== CAPN1, Calpain 1 in Canis lupus [F6UZV8] ==

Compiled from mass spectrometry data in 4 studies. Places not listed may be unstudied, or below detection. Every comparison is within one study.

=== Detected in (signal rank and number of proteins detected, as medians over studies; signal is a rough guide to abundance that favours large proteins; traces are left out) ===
* mammary tumor; no. 220 of 2000 (1 study)
* endothelial colony-forming cells; no. 1100 of 7200 (1 study)
* MDCK cells (Canis lupus familiaris with Influenza A virus); no. 570 of 1300 (1 study)
* SI-6 cells (Canis lupus familiaris with Influenza A virus); no. 630 of 1300 (1 study)

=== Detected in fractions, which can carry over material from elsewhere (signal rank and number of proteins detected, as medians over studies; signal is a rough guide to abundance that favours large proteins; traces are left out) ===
* distal colon, mucus; no. 600 of 3600 (1 study)
* cecum, mucus; no. 530 of 2700 (1 study)
* proximal colon, mucus; no. 600 of 3200 (1 study)
* ileum, mucus; no. 710 of 3100 (1 study)
* jejunum, mucus; no. 870 of 3500 (1 study)